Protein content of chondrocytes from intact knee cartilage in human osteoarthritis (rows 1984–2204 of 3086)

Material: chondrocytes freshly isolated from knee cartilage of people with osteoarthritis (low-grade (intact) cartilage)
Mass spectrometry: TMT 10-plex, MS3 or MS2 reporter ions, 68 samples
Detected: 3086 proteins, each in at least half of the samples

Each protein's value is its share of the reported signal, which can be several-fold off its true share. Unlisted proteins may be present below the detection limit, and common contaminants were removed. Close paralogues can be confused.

1984. IQSEC1 | 34 ppm, found in 49 of 68
1985. NXN | 34 ppm
1986. COG3 | 34 ppm, found in 62 of 68
1987. MAP7D3 | 34 ppm, found in 53 of 68
1988. PPAT | 34 ppm, found in 63 of 68
1989. GM2A | 34 ppm, found in 49 of 68
1990. RPLP1 | 34 ppm, found in 57 of 68
1991. ALDH1B1 | 34 ppm, found in 63 of 68
1992. MAST4 | 34 ppm
1993. TACC1 | 34 ppm
1994. MICOS13 | 34 ppm, found in 49 of 68
1995. H1-2 | 34 ppm, found in 54 of 68
1996. GAR1 | 34 ppm, found in 39 of 68
1997. SMAP | 34 ppm, found in 58 of 68
1998. ARHGEF40 | 34 ppm, found in 63 of 68
1999. CDC42EP5 | 34 ppm, found in 63 of 68
2000. SNX4 | 33 ppm, found in 54 of 68
2001. GSTM5 | 33 ppm, found in 54 of 68
2002. MACROD1 | 33 ppm
2003. GPX7 | 33 ppm, found in 44 of 68
2004. TATDN1 | 33 ppm, found in 58 of 68
2005. PIN1 | 33 ppm
2006. C1QTNF5 | 33 ppm, found in 58 of 68
2007. TXNDC17 | 33 ppm
2008. PCCA | 33 ppm, found in 63 of 68
2009. ATG7 | 33 ppm, found in 53 of 68
2010. RIC8A | 33 ppm
2011. TOM1L2 | 33 ppm
2012. WDR44 | 33 ppm, found in 63 of 68
2013. ETFDH | 33 ppm
2014. SNRNP40 | 33 ppm
2015. ALDH5A1 | 33 ppm, found in 49 of 68
2016. SERPINA5 | 33 ppm
2017. TP53RK | 33 ppm
2018. NIPSNAP2 | 33 ppm, found in 44 of 68
2019. DNPH1 | 32 ppm
2020. ALG2 | 32 ppm, found in 58 of 68
2021. NDUFV2 | 32 ppm
2022. NRAS | 32 ppm, found in 54 of 68
2023. PLD3 | 32 ppm, found in 59 of 68
2024. RAB5A | 32 ppm, found in 63 of 68
2025. PTPN12 | 32 ppm, found in 63 of 68
2026. IFI16 | 32 ppm
2027. SMARCB1 | 32 ppm, found in 63 of 68
2028. TUBB8 | 32 ppm, found in 54 of 68
2029. AAK1 | 32 ppm, found in 49 of 68
2030. DDX18 | 32 ppm, found in 44 of 68
2031. ABCF2 | 32 ppm, found in 63 of 68
2032. TPR | 32 ppm, found in 54 of 68
2033. IFT27 | 32 ppm, found in 63 of 68
2034. PIN4 | 32 ppm, found in 58 of 68
2035. RAP1GDS1 | 32 ppm, found in 63 of 68
2036. CSTF2 | 32 ppm, found in 58 of 68
2037. LAMTOR3 | 32 ppm
2038. ARAF | 32 ppm, found in 63 of 68
2039. NFATC2 | 31 ppm, found in 53 of 68
2040. XPO7 | 31 ppm, found in 48 of 68
2041. C11orf68 | 31 ppm, found in 63 of 68
2042. NTPCR | 31 ppm, found in 58 of 68
2043. PPM1B | 31 ppm, found in 58 of 68
2044. RAD50 | 31 ppm, found in 53 of 68
2045. ARMT1 | 31 ppm, found in 54 of 68
2046. KPNA6 | 31 ppm
2047. CUTA | 31 ppm, found in 63 of 68
2048. VPS28 | 31 ppm
2049. SEC11A | 31 ppm, found in 58 of 68
2050. MPO | 31 ppm, found in 53 of 68
2051. AARSD1 | 31 ppm
2052. NUDT3 | 31 ppm, found in 58 of 68
2053. ABCF3 | 31 ppm, found in 58 of 68
2054. IGBP1 | 31 ppm, found in 58 of 68
2055. GTF2F2 | 31 ppm, found in 58 of 68
2056. PTGES2 | 31 ppm
2057. GALNS | 31 ppm, found in 64 of 68
2058. NCK1 | 30 ppm, found in 49 of 68
2059. STXBP1 | 30 ppm, found in 58 of 68
2060. NUP133 | 30 ppm, found in 63 of 68
2061. EPM2AIP1 | 30 ppm, found in 59 of 68
2062. GNL3 | 30 ppm, found in 53 of 68
2063. DNAJB9 | 30 ppm, found in 63 of 68
2064. CRAT | 30 ppm, found in 53 of 68
2065. UFSP2 | 30 ppm, found in 44 of 68
2066. PDK1 | 30 ppm, found in 58 of 68
2067. GATD1 | 30 ppm, found in 58 of 68
2068. MVD | 30 ppm, found in 63 of 68
2069. PTK2 | 30 ppm, found in 53 of 68
2070. TRIOBP | 30 ppm, found in 53 of 68
2071. DNAJC19 | 30 ppm, found in 54 of 68
2072. NXF1 | 30 ppm, found in 63 of 68
2073. SUB1 | 30 ppm, found in 48 of 68
2074. WDR5 | 30 ppm, found in 49 of 68
2075. MAGT1 | 30 ppm, found in 43 of 68
2076. FTO | 30 ppm, found in 58 of 68
2077. PPP1R12A | 30 ppm, found in 58 of 68
2078. RBMXL1 | 30 ppm, found in 53 of 68
2079. NDEL1 | 30 ppm, found in 59 of 68
2080. FAF2 | 30 ppm, found in 53 of 68
2081. RPS27 | 30 ppm, found in 58 of 68
2082. PDLIM1 | 30 ppm, found in 58 of 68
2083. TTLL12 | 30 ppm, found in 58 of 68
2084. LAMB2 | 30 ppm, found in 63 of 68
2085. SRPX | 30 ppm, found in 55 of 68
2086. ZNF207 | 29 ppm
2087. ZC3H11A | 29 ppm, found in 63 of 68
2088. UBXN4 | 29 ppm
2089. SYNE1 | 29 ppm, found in 53 of 68
2090. TNFSF13 | 29 ppm, found in 39 of 68
2091. PPP2CB | 29 ppm, found in 58 of 68
2092. IGFBP7 | 29 ppm, found in 50 of 68
2093. NUMB | 29 ppm, found in 45 of 68
2094. NR3C1 | 29 ppm, found in 53 of 68
2095. INF2 | 29 ppm, found in 58 of 68
2096. STK24 | 29 ppm, found in 58 of 68
2097. PELO | 29 ppm, found in 58 of 68
2098. KDSR | 29 ppm, found in 39 of 68
2099. DBR1 | 29 ppm, found in 63 of 68
2100. EHBP1L1 | 29 ppm, found in 58 of 68
2101. CCDC25 | 29 ppm, found in 64 of 68
2102. KLC2 | 29 ppm, found in 55 of 68
2103. CUL2 | 29 ppm, found in 58 of 68
2104. CDO1 | 29 ppm, found in 54 of 68
2105. CPT2 | 29 ppm
2106. SNCG | 29 ppm, found in 63 of 68
2107. UGGT2 | 29 ppm, found in 63 of 68
2108. KPNA1 | 29 ppm
2109. SDE2 | 28 ppm, found in 53 of 68
2110. SPATS2L | 28 ppm, found in 53 of 68
2111. ASCC3 | 28 ppm, found in 53 of 68
2112. FOSL2 | 28 ppm
2113. B3GLCT | 28 ppm, found in 39 of 68
2114. FXR1 | 28 ppm, found in 63 of 68
2115. NDUFA5 | 28 ppm, found in 67 of 68
2116. UBXN7 | 28 ppm, found in 54 of 68
2117. GNG12 | 28 ppm
2118. NEK7 | 28 ppm, found in 63 of 68
2119. SNRPE | 28 ppm, found in 63 of 68
2120. ACOT7 | 28 ppm, found in 63 of 68
2121. POGLUT2 | 28 ppm, found in 58 of 68
2122. EEF1A2 | 28 ppm, found in 49 of 68
2123. EXOC3 | 28 ppm, found in 53 of 68
2124. LLGL1 | 28 ppm, found in 54 of 68
2125. DNAJC9 | 28 ppm, found in 63 of 68
2126. NAA50 | 28 ppm
2127. DDX3Y | 28 ppm, found in 58 of 68
2128. NMRAL1 | 28 ppm, found in 54 of 68
2129. DYNC1I1 | 28 ppm, found in 59 of 68
2130. HSPA4L | 28 ppm, found in 54 of 68
2131. GNE | 28 ppm, found in 58 of 68
2132. TSFM | 28 ppm, found in 53 of 68
2133. CTSL | 28 ppm, found in 35 of 68
2134. SEC14L2 | 28 ppm, found in 54 of 68
2135. TTC1 | 27 ppm, found in 58 of 68
2136. PPM1G | 27 ppm, found in 48 of 68
2137. TCAF2 | 27 ppm, found in 59 of 68
2138. IK | 27 ppm, found in 63 of 68
2139. DNAJA3 | 27 ppm
2140. GOSR1 | 27 ppm, found in 63 of 68
2141. EFHD2 | 27 ppm, found in 53 of 68
2142. TSPAN6 | 27 ppm, found in 53 of 68
2143. KYAT3 | 27 ppm, found in 58 of 68
2144. RHOB | 27 ppm, found in 44 of 68
2145. GTF2B | 27 ppm, found in 58 of 68
2146. PDS5B | 27 ppm, found in 44 of 68
2147. PRPF3 | 27 ppm, found in 53 of 68
2148. SRP19 | 27 ppm
2149. VILL | 27 ppm, found in 53 of 68
2150. GEMIN5 | 27 ppm, found in 48 of 68
2151. SIRPA | 27 ppm, found in 53 of 68
2152. GLUL | 27 ppm, found in 63 of 68
2153. RALA | 27 ppm, found in 58 of 68
2154. NUBP1 | 27 ppm
2155. BLOC1S3 | 27 ppm, found in 59 of 68
2156. PEX5 | 27 ppm, found in 63 of 68
2157. HEXIM1 | 27 ppm, found in 54 of 68
2158. CIAPIN1 | 27 ppm, found in 63 of 68
2159. TM9SF3 | 27 ppm, found in 49 of 68
2160. EIF2B1 | 27 ppm, found in 63 of 68
2161. GATAD2B | 26 ppm, found in 58 of 68
2162. HAAO | 26 ppm, found in 54 of 68
2163. SUOX | 26 ppm, found in 59 of 68
2164. SMAP1 | 26 ppm, found in 63 of 68
2165. DNAJC7 | 26 ppm, found in 63 of 68
2166. SS18 | 26 ppm, found in 44 of 68
2167. COG2 | 26 ppm, found in 54 of 68
2168. ZPR1 | 26 ppm, found in 63 of 68
2169. DOCK1 | 26 ppm, found in 44 of 68
2170. LSM14A | 26 ppm, found in 58 of 68
2171. PPP6C | 26 ppm, found in 58 of 68
2172. DNAH8 | 26 ppm
2173. VCPIP1 | 26 ppm, found in 44 of 68
2174. EFL1 | 26 ppm, found in 54 of 68
2175. NUDT2 | 26 ppm
2176. DPT | 26 ppm
2177. RAF1 | 26 ppm, found in 58 of 68
2178. TMOD1 | 26 ppm
2179. MTREX | 26 ppm, found in 58 of 68
2180. SH3PXD2B | 26 ppm, found in 48 of 68
2181. RANBP3 | 26 ppm, found in 53 of 68
2182. NAPRT | 26 ppm, found in 63 of 68
2183. GUK1 | 26 ppm, found in 63 of 68
2184. CCDC50 | 26 ppm, found in 53 of 68
2185. RAP1B | 26 ppm, found in 43 of 68
2186. TTN | 26 ppm
2187. ARL2 | 26 ppm, found in 64 of 68
2188. PYCR1 | 26 ppm, found in 63 of 68
2189. SLC39A14 | 26 ppm
2190. POLDIP3 | 25 ppm, found in 53 of 68
2191. GALT | 25 ppm, found in 48 of 68
2192. PHF5A | 25 ppm, found in 63 of 68
2193. RAB23 | 25 ppm, found in 63 of 68
2194. NMD3 | 25 ppm, found in 44 of 68
2195. PARP4 | 25 ppm, found in 48 of 68
2196. PDXP | 25 ppm, found in 58 of 68
2197. HPCAL1 | 25 ppm
2198. GLA | 25 ppm, found in 49 of 68
2199. SLC1A4 | 25 ppm, found in 54 of 68
2200. PHKG1 | 25 ppm
2201. MTA1 | 25 ppm, found in 48 of 68
2202. NUB1 | 25 ppm, found in 59 of 68
2203. SAMM50 | 25 ppm, found in 59 of 68
2204. NDUFA10 | 25 ppm